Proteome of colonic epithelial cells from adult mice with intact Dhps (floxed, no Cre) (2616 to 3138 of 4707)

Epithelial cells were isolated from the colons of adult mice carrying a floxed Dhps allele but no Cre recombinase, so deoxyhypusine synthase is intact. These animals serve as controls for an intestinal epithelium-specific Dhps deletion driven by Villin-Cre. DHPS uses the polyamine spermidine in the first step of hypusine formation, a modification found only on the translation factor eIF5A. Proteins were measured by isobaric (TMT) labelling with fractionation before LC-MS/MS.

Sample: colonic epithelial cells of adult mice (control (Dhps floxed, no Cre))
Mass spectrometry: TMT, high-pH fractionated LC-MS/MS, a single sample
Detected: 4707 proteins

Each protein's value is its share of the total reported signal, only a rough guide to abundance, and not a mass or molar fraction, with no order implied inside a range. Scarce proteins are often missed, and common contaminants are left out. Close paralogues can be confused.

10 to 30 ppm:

Aars2
Abcg2
Abhd2
Acot11
Actr10
Acy1
Adcy6
Adnp
Ado
Agpat3
Akap7
Akr1e2
Alad
Aldh3b2
Ankle2
Anxa8
Aoc3
Ap1m1
Ap1s1
Apoc1
Aqp1
Arg2
Arhgap5
Arhgef1
Arid1b
Asl
Atg3
Atp6ap2
B3glct
B3GNT2
B3gnt6
Bag1
Bag6
Bche
Bckdk
Bicdl2
Birc6
Bod1l
Bola2
Bpgm
Bri3bp
Brox
Bsdc1
Btf3l4
Bzw2
Cacybp
Camp
Casp6
Casp7
Cbs
Ccn3
Cdc73
Cdk1
Cela1
Cers4
Chchd6
Chmp2a
Chmp6
Chordc1
Ciapin1
Clasp1
Cldn2
Clip1
Cnbp
Cnpy3
Cog1
Cops3
Cops4
Cops5
Cox20
Cpne1
Cpsf7
Csad
Csnk1g3
Csrp2
Cstf1
Cul3
Cyba
Cygb
Cyp4b1
Dag1
Dcaf8
Dctn3
Dctn4
Ddrgk1
Deptor
Dera
Derl1
Dgat1
Dhfr
Dhrs11
Dmac1
Dnajb1
Dnajb12
Dnajc25
Dnmt1
Dock5
Dop1b
Drg1
Dtx3l
Dym
Ece1
Echdc2
Echdc3
Ehd2
Ei24
Eif1
Eif2b1
Eipr1
Elac2
Elmo1
Eloa
Elp3
Emc4
Enpp1
Enpp5
Entpd8
Eny2
Epn1
Erg28
Espn
Exoc1
Exoc7
Exoc8
Faf1
Fastkd2
Fcho2
Fdft1
Fermt1
Fkbp15
Flnc
Fmo1
Fmr1
Fnbp1l
Fuom
Fxyd3
Galk2
Galns
Gapvd1
Gclc
Gda
Gipc1
Gk
Glrx2
Gmppa
Golga1
Golm2
Gpaa1
Gpkow
Gpt2
Gramd2b
Grsf1
Gsr
Gstm3
Gtpbp1
Gxylt1
H2-T23
H3-5
Hddc2
Hdhd2
Heatr5b
Herpud1
Hmgb3
Hmgcs1
Hnf4a
Hras
Hspa13
Hspg2
Iah1
Ifih1
Ilk
Ints12
IntS13
Ints9
Isoc1
Itga1
Itga5
Itgam
Itgb6
Itpa
Jagn1
Kcnq1
Kit
Lactb2
Lamb3
Lamtor3
Lamtor5
Larp4b
Letmd1
Lig1
Lipt1
Lman2l
Lrrc47
Lrrfip2
Lsm2
Lsm5
Lsr
Map2k2
Map7
Marchf5
Mat2b
Mbd2
Mcl1
Mcpt2
Mdp1
Med14
Mepce
Mindy1
Mob1b
Mob4
Mon2
Mospd2
Mov10
Mpv17
Mrpl23
Mrpl48
Mrpl54
Mrpl55
Mrpl57
Mrps10
Mrps14
Mrs2
Mta3
Mtnd4
Mtor
Mtpap
Mtus1
Myadm
Myef2
Myo19
Naa25
Nap1l1
Ncapd2
Ncbp3
Ncor1
Ndrg3
Ndufaf3
Ndufaf5
Ndufaf8
Nedd8
Nenf
Nhlrc3
Nlrc4
Nlrp6
Nol9
Npc1
Nploc4
Nudt12
Nudt8
Nup62
Nup88
Nutf2
Nxpe2
Ocln
Ogfr
Osbpl8
Ostf1
Oxld1
Paip1
Palld
Pals1
Pam
Parp14
Patj
Pbxip1
Pcm1
Pcmt1
Pdp1
Pdzd11
Pelp1
Pex11b
Pfdn2
Pgm3
Phka1
Pi4k2b
Pigo
Pitpnb
Pla2g4a
Pnpla8
Pofut1
Pold3
Polr2j
Pom121
Ppig
Ppm1a
Ppm1b
Praf2
Prkca
Prpf38a
Prpf38b
Prss30
Prxl2a
Psen1
Psip1
Psmb10
Psmb8
Ptp4a1
Ptpn6
Ptpra
Ptprf
Pxn
Qsox1
Rab24
Rab4a
Rab5b
Ranbp3
Rap1gap2
Rasef
Raver1
Reep6
Rexo2
Rhpn2
Rnf185
Rock1
Rraga
Rragc
Rras
Rsl1d1
Safb2
Scamp5
Scfd2
Sdcbp2
Selenoo
Sema4a
Sephs1
Serpinh1
Sfxn2
Sgf29
Sgpp1
Sh3bgrl
Sh3gl1
Shroom3
Sil1
Sirt2
Skic8
Slc20a1
Slc25a15
Slc25a51
Slc30a1
Slc39a4
Slc4a1
Slc7a1
Slco2a1
Smad4
Smc4
Snap29
Sorbs2
Spag9
Srsf2
Srsf5
Stam2
Stat3
Stat6
Stk39
Styk1
Svip
Syk
Synrg
Syvn1
Taok3
Tbc1d2
Tbcb
Tep1
Tgm2
Them4
Thoc5
Thoc6
Thoc7
Timm17a
Timm17b
Tkfc
Tlcd3a
Tlr3
Tmc4
Tmem126a
Tmem160
Tmem30a
Tmem63a
Tmem65
Tmem9b
Tnfaip8
Tom1
Tomm7
Tppp3
Tradd
Trip10
Trnt1
Tsnax
Tspan13
Tspan15
Uba6
Ube4a
Ubfd1
Ubqln1
Uchl5
Ufc1
Ufd1
Ufm1
Umps
Uqcc1
Usp15
Usp33
Utp20
Vrk1
Wbp11
Wdr43
Wdr48
Xdh
Xpo5
Xpo7
Ybx3
Yes1
Yipf5
Ythdf3
Zc3h14
Zfr
Znf207
Znf326
Zw10
Zzef1

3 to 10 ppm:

Abhd10
Actr1a
Ago2
Alg3
Amfr
Ap1g2
Arpin
Atp6v1g1
C3
Cbx1
Cdk13
Cfdp1
Chmp5
Cmbl
Cog6
Cpe
Csk
Csnk2a2
Ctcf
Ctps2
Cyrib
Daam1
Daglb
Dguok
Dido1
Dis3
Dnajc8
Dpf2
Enoph1
Entpd4
Erbb3
Ercc3
Exosc6
Flot2
Fmo4
Ftsj3
Fundc1
Fut4
Galm
Hpx
Hsd17b13
Ifi35
Ints4
Itgb2
Lpcat2
Mbnl2
Mcm7
Med24
Mpp7
Msh2
Mst1r
Mtres1
Mvd
Nbeal2
Ndc1
Otub1
Pakap
Parp9
Plet1
Pofut2
Ppp1r14d
Ppp3r1
Pygl
Q91Z58 – Uncharacterized protein C6orf132 homolog
Rab22a
Rab8b
Rai14
Rbm15
Rbm5
Rheb
Rida
Rif1
Rnaseh2a
Samd9l
Sdcbp
Sfswap
Slc13a2
Slc22a23
Slc51b
Slc5a8
Smco4
Srek1
St6galnac2
Stam
Stat2
Stau1
Stx18
Stx6
Suds3
Swap70
Tbc1d15
Tex2
Tmem186
Tspan31
Txnl4a
Ublcp1
Ubp1
Vac14
Washc1
Wwox
Xrn1
Zc3h15
Zdhhc3